Butyric acid

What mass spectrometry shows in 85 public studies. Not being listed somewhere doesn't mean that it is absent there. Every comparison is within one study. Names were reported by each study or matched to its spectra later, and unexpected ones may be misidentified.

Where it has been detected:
feces (Homo sapiens) | 11 studies
feces (Mus musculus) | 8 studies
blood serum (Mus musculus) | 7 studies
blood plasma (Homo sapiens) | 6 studies
blood serum (Homo sapiens) | 6 studies
liver (Mus musculus) | 6 studies
feces (microbial community with Homo sapiens) | 6 studies
blood plasma (Mus musculus) | 5 studies
cecal contents (Mus musculus) | 4 studies
stool (Homo sapiens) | 2 studies
colon (Mus musculus) | 2 studies
brain (Mus musculus) | 2 studies
spleen (Mus musculus) | 2 studies
bone marrow-derived macrophages (Mus musculus) | 2 studies
feces (Rattus norvegicus) | 2 studies
feces (microbial community with Mus musculus) | 2 studies
aortic endothelial cells (Bos taurus) | 1 study
larva (Danio rerio) | 1 study
colonized wood (Exidia glandulosa with Fagus sylvatica) | 1 study
cecum (Gallus gallus) | 1 study
colon (Homo sapiens) | 1 study
platelets (Homo sapiens) | 1 study
esophageal mucosa (Homo sapiens) | 1 study
U2OS cells (Homo sapiens) | 1 study
BT-474 cells (Homo sapiens) | 1 study
HCC1806 cells (Homo sapiens) | 1 study
MDA-MB-468 cells (Homo sapiens) | 1 study
cerebellum (Homo sapiens) | 1 study
iPSC-derived forebrain neurons (Homo sapiens) | 1 study
cecal contents (Mesocricetus auratus) | 1 study
colonized wood (Mucidula mucida with Fagus sylvatica) | 1 study
bone marrow (Mus musculus) | 1 study
intestine (Mus musculus) | 1 study
feces (Mus musculus with Clostridia) | 1 study
cecum (Mus musculus) | 1 study
cecum (Mus musculus with microbial community) | 1 study
tumor-associated myeloid cells (Mus musculus) | 1 study
hippocampus (Mus musculus) | 1 study
peripheral blood mononuclear cells (Mus musculus) | 1 study
spleen macrophages (Mus musculus) | 1 study
liver macrophages (Mus musculus) | 1 study
colon contents (Mus musculus) | 1 study
small intestine (Mus musculus) | 1 study
kidney (Mus musculus) | 1 study
extraocular muscle (Mus musculus) | 1 study
quadriceps muscle (Mus musculus) | 1 study
heart (Mus musculus) | 1 study
feces (Mus musculus with Limosilactobacillus reuteri) | 1 study
lung tumor-derived cell lines (Mus musculus) | 1 study
liver (Rattus norvegicus) | 1 study
right atrium (Rattus norvegicus) | 1 study
cultured cells (Trypanosoma brucei brucei) | 1 study
gut (microbial community with Mus musculus) | 1 study
cecal contents (microbial community with Mus musculus) | 1 study

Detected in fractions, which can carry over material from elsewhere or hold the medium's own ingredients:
culture medium (Homo sapiens) | 2 studies
BT-474 cells, culture medium (Homo sapiens) | 1 study
lymphoblastoid cell lines, culture medium (Homo sapiens) | 1 study
cultured cells, culture medium (Veillonella parvula) | 1 study
feces, extracellular vesicles (microbial community with Homo sapiens) | 1 study

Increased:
5 uM Fasnall vs untreated, in human BT-474 breast cancer cells (intracellular metabolites): 1.6x (n=3)
fiber-rich diet vs fiber-free diet, in cecal contents of specific-pathogen-free female BALB/c mice: 2.7x (n=4)
14SM colonization vs germ-free, both on fiber-free diet, in cecal contents of BALB/c mice colonized with a 14-member synthetic human gut microbiota vs cecal contents of germ-free BALB/c mice: 43x (n=4)
9 Gy irradiation vs not irradiated, both after saline infusion, in colon of mice: 36x (n=4)
11 Gy irradiation vs not irradiated, both after saline infusion, in colon of mice: 64x (n=4)
medium conditioned 24 h by pulmonary artery smooth muscle cells vs fresh growth medium, in complete vascular smooth muscle cell growth medium vs complete vascular smooth muscle cell growth medium, not exposed to cells: quantified only in conditioned medium (n=3)
early-stage ESCC vs normal mucosa, in esophageal mucosa tissue from people: 2.1x (n=16)
new-onset rheumatoid arthritis vs healthy controls, in human feces: 2.5x (n=16)
SCFA diet vs control diet, in fecal pellets of mice: 13x (n=3)
age 24 months vs birth, in feces of infants and young children: 14x (n=40)
14 months vs 6 months of age, in feces of infants and young children: 2x (n=194)
4 °C with agitation vs 22 °C with agitation, day 7 of storage, in donated human platelet concentrates in plasma: 2.1x (n=8)
4 °C with agitation vs 22 °C with agitation, day 14 of storage, in donated human platelet concentrates in plasma: 2.3x (n=8)
4 °C without agitation vs 22 °C with agitation, day 7 of storage, in donated human platelet concentrates in plasma: 1.8x (n=8)
4 °C without agitation vs 22 °C with agitation, day 14 of storage, in donated human platelet concentrates in plasma: 2.4x (n=8)

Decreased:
fiber-rich diet vs fiber-free diet, in serum of specific-pathogen-free female BALB/c mice: 2.9x (n=4)
epithelial ovarian cancer vs healthy, in blood serum of adult women: 3.6x (n=20)
IL-4 (20 ng/ml, 16 h) vs untreated, in wild-type, in bone marrow-derived macrophages from C57BL/6J mice: 2x (n=4)
1 µM rotenone vs untreated (24 h), in human BT-474 breast cancer cells: 1.5x (n=3)
5 µM rotenone vs untreated (24 h), in human BT-474 breast cancer cells: 1.5x (n=3)
20 µM rotenone vs untreated (24 h), in human BT-474 breast cancer cells: 1.7x (n=3)
40 µM rotenone vs untreated (24 h), in human BT-474 breast cancer cells: 1.8x (n=3)
40 µM rotenone vs untreated (24 h), in culture medium of human BT-474 breast cancer cells: 2.1x (n=3)
40 µM Fasnall vs vehicle, in culture medium of human BT-474 breast cancer cells: 2.1x (n=3)
200 nM GSK2194069 vs vehicle control, in culture medium of human BT-474 breast cancer cells: 1.7x (n=3)
500 nM GSK2194069 vs vehicle control, in culture medium of human BT-474 breast cancer cells: 1.8x (n=3)
cefoperazone treatment vs no antibiotic, both uninfected, in cecal content of C57BL/6 mice: 6.2x (n=3)
C. difficile 630 infection vs mock infection, both after cefoperazone, in cecal content of C57BL/6 mice: 20x (n=5)
C. difficile VPI 10463 infection vs mock infection, both after cefoperazone, in cecal content of C57BL/6 mice: 13x (n=5)
36 °C vs 22 °C ambient temperature for 7 days, in cecal contents of mice: 1.7x (n=10)
germ-free vs conventionally raised, both given water, in feces of mice: 110x (n=4)
germ-free vs conventionally raised, both given CMC, in feces of mice: 350x (n=4)
germ-free vs conventionally raised, both given P80, in feces of mice: 190x (n=4)
CMC vs water, in germ-free mice, in feces of mice: 4.2x (n=4)
high-fat diet vs low-fat diet in wild-type mice, in feces of female mice: 2.7x (n=8)
high-fat diet vs low-fat diet in Pla2g10 knockout mice, in feces of female mice: 3.1x (n=7)
allogeneic vs syngeneic bone marrow transplant, in intestine of adult mice: 1.6x (n=4)
allogeneic bone marrow transplant vs naive, in intestine of adult mice: 1.6x (n=4)

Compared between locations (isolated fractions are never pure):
portal vein plasma vs cardiac plasma, both on chow diet, in Mus musculus blood plasma: 8.5x higher (n=8)